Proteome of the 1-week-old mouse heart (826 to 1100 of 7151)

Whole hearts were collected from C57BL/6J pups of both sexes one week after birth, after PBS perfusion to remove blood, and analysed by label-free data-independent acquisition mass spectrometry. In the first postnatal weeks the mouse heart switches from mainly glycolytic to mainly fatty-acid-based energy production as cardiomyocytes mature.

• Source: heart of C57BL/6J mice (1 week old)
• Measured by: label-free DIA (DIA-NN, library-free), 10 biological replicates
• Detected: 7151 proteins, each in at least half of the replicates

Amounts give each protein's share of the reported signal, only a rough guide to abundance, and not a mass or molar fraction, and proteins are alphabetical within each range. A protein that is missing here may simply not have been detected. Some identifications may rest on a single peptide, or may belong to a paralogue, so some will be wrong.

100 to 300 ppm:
gene	name
Acot7	Cytosolic acyl coenzyme A thioester hydrolase
Agpat3	1-acyl-sn-glycerol-3-phosphate acyltransferase gamma
Aldoart2	Fructose-bisphosphate aldolase
Arpc5	Actin-related protein 2/3 complex subunit 5
Blvrb	Flavin reductase (NADPH)
Camk2b	Calcium/calmodulin-dependent protein kinase type II subunit beta
Celf1	CUGBP Elav-like family member 1
Coa7	Cytochrome c oxidase assembly factor 7
Col15a1	Collagen alpha-1(XV) chain
Cse1l	Exportin-2
Ddc	Aromatic-L-amino-acid decarboxylase
Dsg2	Desmoglein-2
Elob	Elongin-B
Fermt2	Fermitin family homolog 2
Fubp1	Far upstream element-binding protein 1
Hccs	Holocytochrome c-type synthase
Hnrnpul2	Heterogeneous nuclear ribonucleoprotein U-like protein 2
Mtnd5	NADH-ubiquinone oxidoreductase chain 5
Nebl	Nebulette
Otub1	Ubiquitin thioesterase OTUB1
Pla2r1	Secretory phospholipase A2 receptor
Plin3	Perilipin-3
Ppp1cb	Serine/threonine-protein phosphatase PP1-beta catalytic subunit
Prmt1	Protein arginine N-methyltransferase 1
Prxl2b	Prostamide/prostaglandin F synthase
Psmb6	Proteasome subunit beta type-6
Psmc2	26S proteasome regulatory subunit 7
Psmc5	26S proteasome regulatory subunit 8
Psmd14	26S proteasome non-ATPase regulatory subunit 14
Rad23b	UV excision repair protein RAD23 homolog B
Sec31a	Protein transport protein Sec31A
Snrpg	Small nuclear ribonucleoprotein G
Tmed10	Transmembrane emp24 domain-containing protein 10
Ubxn1	UBX domain-containing protein 1
Unc45b	Protein unc-45 homolog B

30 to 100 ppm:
symbol	protein_name
2210010C04Rik	RIKEN cDNA 2210010C04 gene
Ablim1	Actin-binding LIM protein 1
Acaa1a	3-ketoacyl-CoA thiolase A, peroxisomal
Acin1	Apoptotic chromatin condensation inducer in the nucleus
Acp1	Low molecular weight phosphotyrosine protein phosphatase
Acsf2	Medium-chain acyl-CoA ligase ACSF2, mitochondrial
Acsl6	Long-chain-fatty-acid--CoA ligase 6
Acss1	Acetyl-coenzyme A synthetase 2-like, mitochondrial
Acyp2	Acylphosphatase-2
Adar	Double-stranded RNA-specific adenosine deaminase
Akr1a1	Aldo-keto reductase family 1 member A1
Akt1	RAC-alpha serine/threonine-protein kinase
Aldh5a1	Succinate-semialdehyde dehydrogenase, mitochondrial
Alyref	THO complex subunit 4
Anxa1	Annexin A1
Anxa11	Annexin A11
Anxa3	Annexin A3
Ap2m1	AP-2 complex subunit mu
Apoa2	Apolipoprotein A-II
Apoe	Apolipoprotein E
Aqp1	Aquaporin-1
Arhgap1	Rho GTPase-activating protein 1
Arl6ip5	PRA1 family protein 3
Arl8b	ADP-ribosylation factor-like protein 8B
Arsi/Arsj	Arylsulfatase I
Asph	Aspartyl/asparaginyl beta-hydroxylase
Atad1	Outer mitochondrial transmembrane helix translocase
Atad3a	ATPase family AAA domain-containing protein 3A
Auh	Methylglutaconyl-CoA hydratase, mitochondrial
Bgn	Biglycan
Blmh	Bleomycin hydrolase
Bpifa3	BPI fold-containing family A member 3
Bub3	Mitotic checkpoint protein BUB3
Cand1	Cullin-associated NEDD8-dissociated protein 1
Cand2	Cullin-associated NEDD8-dissociated protein 2
Capn2	Calpain-2 catalytic subunit
Capns1	Calpain small subunit 1
Caprin1	Caprin-1
Cav3	Caveolin-3
Cavin4	Caveolae-associated protein 4
Cbr1	Carbonyl reductase [NADPH] 1
Cbx5	Chromobox protein homolog 5
Cd81	CD81 antigen
Cltb	Clathrin light chain B
Cluh	Clustered mitochondria protein homolog
Col14a1	Collagen alpha-1(XIV) chain
Col4a3	Collagen alpha-3(IV) chain
Copa	Coatomer subunit alpha
Copb2	Coatomer subunit beta'
Coro1b	Coronin-1B
Cotl1	Coactosin-like protein
Cpped1	Serine/threonine-protein phosphatase CPPED1
Cspg4	Chondroitin sulfate proteoglycan 4
Csrp1	Cysteine and glycine-rich protein 1
Cubn	Cubilin
Dazap1	DAZ-associated protein 1
Dbt	Lipoamide acyltransferase component of branched-chain alpha-keto acid dehydrogenase complex, mitochondrial
Ddah2	Putative hydrolase DDAH2
Ddb1	DNA damage-binding protein 1
Ddost	Dolichyl-diphosphooligosaccharide--protein glycosyltransferase 48 kDa subunit
Ddt	D-dopachrome decarboxylase
Dhx9	ATP-dependent RNA helicase A
Dmd	Dystrophin
Dnm2	Dynamin-2
Dnm3	Dynamin-3
Dnpep	Aspartyl aminopeptidase
Dync1i2	Cytoplasmic dynein 1 intermediate chain 2
Dync1li1	Cytoplasmic dynein 1 light intermediate chain 1
Dynlrb1	Dynein light chain roadblock-type 1
Eif2s2	Eukaryotic translation initiation factor 2 subunit 2
Eif3b	Eukaryotic translation initiation factor 3 subunit B
Eif3c	Eukaryotic translation initiation factor 3 subunit C
Eif3e	Eukaryotic translation initiation factor 3 subunit E
Eif3k	Eukaryotic translation initiation factor 3 subunit K
Eif4a3	Eukaryotic initiation factor 4A-III
Eif4b	Eukaryotic translation initiation factor 4B
Eif4g1	Eukaryotic translation initiation factor 4 gamma 1
Eno2	Gamma-enolase
Ephb6	Ephrin type-B receptor 6
Eprs1	Bifunctional glutamate/proline--tRNA ligase
Erp29	Endoplasmic reticulum resident protein 29
Fbl	rRNA 2'-O-methyltransferase fibrillarin
Fbll1	RNA 2'-O-methyltransferase FBLL1
Fbln5	Fibulin-5
Fgg	Fibrinogen gamma chain
Fis1	Mitochondrial fission 1 protein
Fkbp4	Peptidyl-prolyl cis-trans isomerase FKBP4
Flnb	Filamin-B
Ftl1	Ferritin light chain 1
Gal3st2	Galactose-3-O-sulfotransferase 2
Ganab	Neutral alpha-glucosidase AB
Gars1	Glycine--tRNA ligase
Gart	Trifunctional purine biosynthetic protein adenosine-3
Gdi1	Rab GDP dissociation inhibitor alpha
Get3	ATPase GET3
Ggt6	Glutathione hydrolase 6
Gja1	Gap junction alpha-1 protein
Glod4	Glyoxalase domain-containing protein 4
Glrx	Glutaredoxin-1
Gpx1	Glutathione peroxidase 1
Gpx4	Phospholipid hydroperoxide glutathione peroxidase GPX4
Gys1	Glycogen [starch] synthase, muscle
H1-3	Histone H1.3
Hdac2	Histone deacetylase 2
Hdgf	Hepatoma-derived growth factor
Hibch	3-hydroxyisobutyryl-CoA hydrolase, mitochondrial
Hint2	Adenosine 5'-monophosphoramidase HINT2
Hk2	Hexokinase-2
Hmgcl	Hydroxymethylglutaryl-CoA lyase, mitochondrial
Hnrnpr	Heterogeneous nuclear ribonucleoprotein R
Hp1bp3	Heterochromatin protein 1-binding protein 3
Hprt1	Hypoxanthine-guanine phosphoribosyltransferase
Hsd17b8	(3R)-3-hydroxyacyl-CoA dehydrogenase
Hspb8	Heat shock protein beta-8
Ighg2b	Immunoglobulin heavy constant gamma 2B
Ighg2c	Immunoglobulin heavy constant gamma 2C
Ilk	Scaffold protein ILK
Impa1	Inositol monophosphatase 1
Ipo5	Importin-5
Isoc1	Isochorismatase domain-containing protein 1
Jph2	Junctophilin-2
Kgd4	Alpha-ketoglutarate dehydrogenase component 4
Kif5b	Kinesin-1 heavy chain
Klhl41	Kelch-like protein 41
Kng1	Kininogen-1
Ktn1	Kinectin
Lamp2	Lysosome-associated membrane glycoprotein 2
Lasp1	LIM and SH3 domain protein 1
Lclat1	Lysocardiolipin acyltransferase 1
Lcp1	Plastin-2
Letm1	Mitochondrial proton/calcium exchanger protein
Lman1	Protein ERGIC-53
Lman2	Vesicular integral-membrane protein VIP36
Lnpep	Leucyl-cystinyl aminopeptidase
Lpp	Lipoma-preferred partner homolog
Lta4h	Leukotriene A-4 hydrolase
Lypla1	Acyl-protein thioesterase 1
Macf1	Microtubule-actin cross-linking factor 1, isoforms 1/2/3/4
Mat2a	S-adenosylmethionine synthase isoform type-2
Mfn1	Mitofusin-1
Mgst3	Glutathione S-transferase 3, mitochondrial
Mlip	Muscular LMNA-interacting protein
Mpi	Mannose-6-phosphate isomerase
Mrpl9	Large ribosomal subunit protein bL9m
Mrps34	Small ribosomal subunit protein mS34
Mrrf	Ribosome-recycling factor, mitochondrial
Mtap	S-methyl-5'-thioadenosine phosphorylase
Mtarc2	Mitochondrial amidoxime reducing component 2
Mtch1	Mitochondrial carrier homolog 1
Mtx2	Metaxin-2
Myo1c	Unconventional myosin-Ic
Nap1l1	Nucleosome assembly protein 1-like 1
Nceh1	Neutral cholesterol ester hydrolase 1
Nedd4	E3 ubiquitin-protein ligase NEDD4
Nfu1	NFU1 iron-sulfur cluster scaffold homolog, mitochondrial
Nid2	Nidogen-2
Ola1	Obg-like ATPase 1
Opa1	Dynamin-like GTPase OPA1, mitochondrial
Or12e10	Olfactory receptor
Pacsin2	Protein kinase C and casein kinase substrate in neurons protein 2
Pcca	Propionyl-CoA carboxylase alpha chain, mitochondrial
Pdk1	[Pyruvate dehydrogenase (acetyl-transferring)] kinase isozyme 1, mitochondrial
Pdpr	Pyruvate dehydrogenase phosphatase regulatory subunit, mitochondrial
Pfdn2	Prefoldin subunit 2
Pfkl	ATP-dependent 6-phosphofructokinase, liver type
Pgd	6-phosphogluconate dehydrogenase, decarboxylating
Plin4	Perilipin-4
Polrmt	DNA-directed RNA polymerase, mitochondrial
Ppa1	Inorganic pyrophosphatase
Ppic	Peptidyl-prolyl cis-trans isomerase C
Prdm8	PR domain zinc finger protein 8
Prkar2a	cAMP-dependent protein kinase type II-alpha regulatory subunit
Psmb3	Proteasome subunit beta type-3
Psmc6	26S proteasome regulatory subunit 10B
Psmd1	26S proteasome non-ATPase regulatory subunit 1
Psmd11	26S proteasome non-ATPase regulatory subunit 11
Psmd12	26S proteasome non-ATPase regulatory subunit 12
Psmd13	26S proteasome non-ATPase regulatory subunit 13
Psmd3	26S proteasome non-ATPase regulatory subunit 3
Psmd4	26S proteasome non-ATPase regulatory subunit 4
Psmd6	26S proteasome non-ATPase regulatory subunit 6
Psmd7	26S proteasome non-ATPase regulatory subunit 7
Ptges2	Prostaglandin E synthase 2
Qdpr	Dihydropteridine reductase
Rab18	Ras-related protein Rab-18
Rab6a	Ras-related protein Rab-6A
Raly	RNA-binding protein Raly
Rbp1	Retinol-binding protein 1
Rmdn1	Regulator of microtubule dynamics protein 1
Rnh1	Ribonuclease inhibitor
Rpn2	Dolichyl-diphosphooligosaccharide--protein glycosyltransferase subunit 2
Rrbp1	Ribosome-binding protein 1
Rtcb	RNA-splicing ligase RtcB homolog
Rtn1	Reticulon-1
S100a13	Protein S100-A13
Safb	Scaffold attachment factor B1
Sec23a	Protein transport protein Sec23A
Serpina1c	Alpha-1-antitrypsin 1-3
Set	Protein SET
Sf3a1	Splicing factor 3A subunit 1
Sf3b2	Splicing factor 3B subunit 2
Sgta	Small glutamine-rich tetratricopeptide repeat-containing protein alpha
Sh3bgrl	Adapter Sh3bgrl
Slc22a26	Solute carrier family 22 (organic cation transporter), member 26
Slc25a28	Mitoferrin-2
Smpx	Small muscular protein
Snd1	Staphylococcal nuclease domain-containing protein 1
Snrnp70	U1 small nuclear ribonucleoprotein 70 kDa
Snu13	NHP2-like protein 1
Snx3	Sorting nexin-3
Sorbs1	Sorbin and SH3 domain-containing protein 1
Ssbp1	Single-stranded DNA-binding protein, mitochondrial
Ssr1	Translocon-associated protein subunit alpha
Stom	Stomatin
Sub1	Activated RNA polymerase II transcriptional coactivator p15
Taco1	Translational activator of cytochrome c oxidase 1
Tecr	Very-long-chain enoyl-CoA reductase
Tfg	TFG protein
Timm10	Mitochondrial import inner membrane translocase subunit Tim10
Timm44	Mitochondrial import inner membrane translocase subunit TIM44
Timm8b	Mitochondrial import inner membrane translocase subunit Tim8 B
Timm9	Mitochondrial import inner membrane translocase subunit Tim9
Tln2	Talin-2
Tmed9	Transmembrane emp24 domain-containing protein 9
Tmod1	Tropomodulin-1
Tns1	Tensin-1
Tomm40	Mitochondrial import receptor subunit TOM40 homolog
Tomm70	Mitochondrial import receptor subunit TOM70
Tra2b	Transformer-2 protein homolog beta
Trim56	E3 ubiquitin-protein ligase TRIM56
Tsfm	Elongation factor Ts, mitochondrial
Twf2	Twinfilin-2
Txlnb	Beta-taxilin
Ube2i	SUMO-conjugating enzyme UBC9
Ubxn2b	UBX domain-containing protein 2B
Uqcc2	Ubiquinol-cytochrome c reductase complex assembly factor 2
Vamp3	Vesicle-associated membrane protein 3
Vasp	Vasodilator-stimulated phosphoprotein
Vps26a	Vacuolar protein sorting-associated protein 26A
Vps29	Vacuolar protein sorting-associated protein 29